Homo sapiens Integrin beta (B4E0R1)

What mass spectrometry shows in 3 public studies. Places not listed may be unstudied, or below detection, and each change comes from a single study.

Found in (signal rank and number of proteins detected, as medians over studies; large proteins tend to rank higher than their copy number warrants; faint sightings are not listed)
• craniopharyngioma: rank 610 of 5300 (1 study)
• meningioma: rank 890 of 2100 (1 study)
• meninges: rank 1500 of 2400 (1 study)

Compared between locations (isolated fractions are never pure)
• blood vessels vs alveoli, in laser-microdissected formalin-fixed paraffin-embedded lung sections from people with idiopathic pulmonary fibrosis: 2.9x lower (n=3)